Hexosamine

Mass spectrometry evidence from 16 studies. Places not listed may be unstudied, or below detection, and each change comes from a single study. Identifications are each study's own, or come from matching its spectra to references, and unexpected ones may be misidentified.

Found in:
• liver (Mus musculus)  2 studies
• L1 larva (Caenorhabditis elegans)  1 study
• urine (Homo sapiens)  1 study
• HOG cells (Homo sapiens)  1 study
• intestinal lumen (Homo sapiens)  1 study
• stool (Homo sapiens)  1 study
• multiple myeloma cells (Homo sapiens)  1 study
• blood plasma (Homo sapiens)  1 study
• glioblastoma cells (Homo sapiens)  1 study
• cecal contents (Mus musculus)  1 study
• cecal contents (Mus musculus with Bacteroides thetaiotaomicron with Collinsella aerofaciens with Eubacterium rectale with Parabacteroides distasonis with Edwardsiella tarda with Clostridium sporogenes)  1 study
• cecal contents (Mus musculus with Bacteroides thetaiotaomicron)  1 study
• cecal contents (Mus musculus with Clostridium sporogenes)  1 study
• cecal contents (Mus musculus with Anaerostipes sp.)  1 study
• cecal contents (Mus musculus with Citrobacter portucalensis)  1 study
• feces (Mus musculus)  1 study
• feces (Mus musculus with Bacteroides thetaiotaomicron with Collinsella aerofaciens with Eubacterium rectale with Parabacteroides distasonis with Edwardsiella tarda with Clostridium sporogenes)  1 study
• feces (Mus musculus with Bacteroides thetaiotaomicron)  1 study
• feces (Mus musculus with Clostridium sporogenes)  1 study
• feces (Mus musculus with Anaerostipes sp.)  1 study
• feces (Mus musculus with Citrobacter portucalensis)  1 study
• urine (Mus musculus)  1 study
• urine (Mus musculus with Bacteroides thetaiotaomicron with Collinsella aerofaciens with Eubacterium rectale with Parabacteroides distasonis with Edwardsiella tarda)  1 study
• urine (Mus musculus with Bacteroides thetaiotaomicron with Collinsella aerofaciens with Eubacterium rectale with Parabacteroides distasonis with Edwardsiella tarda with Clostridium sporogenes)  1 study
• urine (Mus musculus with Bacteroides thetaiotaomicron)  1 study
• urine (Mus musculus with Clostridium sporogenes)  1 study
• urine (Mus musculus with Citrobacter portucalensis)  1 study
• CD4+ T cells (Mus musculus)  1 study
• microglia (Mus musculus)  1 study
• Pfa1 cells (Mus musculus)  1 study
• small cell lung cancer cells (Mus musculus)  1 study
• T cells (Mus musculus)  1 study
• heart (Rattus norvegicus)  1 study
• liver (Rattus norvegicus)  1 study
• small intestine lumen (microbial community with Homo sapiens)  1 study
• stool (microbial community with Homo sapiens)  1 study

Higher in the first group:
• small cell lung cancer cells derived from Rb1/Trp53 floxed (RP) mouse tumours | ASCL1-high neuroendocrine floaters vs ASCL1-low non-neuroendocrine stickers | 3.6× (n=10)

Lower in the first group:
• cecal contents of adult male Swiss Webster mice | five-member bacterial community vs germ-free | 2× (n=9)
• cecal contents of adult male Swiss Webster mice | six-member bacterial community vs germ-free | 1.9× (n=9)
• cecal contents of adult male Swiss Webster mice | conventional microbiota vs germ-free | 2.5× (n=3)
• cecal contents of adult male Swiss Webster mice | Bacteroides thetaiotaomicron mono-colonization vs germ-free | 3.3× (n=4); this study has 3 more such comparisons
• feces of adult male Swiss Webster mice | conventional microbiota vs germ-free | 2.4× (n=3)
• feces of adult male Swiss Webster mice | Bacteroides thetaiotaomicron mono-colonization vs germ-free | 2.2× (n=4)
• feces of adult male Swiss Webster mice | Clostridium sporogenes mono-colonization vs germ-free | 1.9× (n=4)
• feces of adult male Swiss Webster mice | Anaerostipes sp. mono-colonization vs germ-free | 5.3× (n=8)
• urine of adult male Swiss Webster mice | conventional microbiota vs germ-free | 2× (n=3)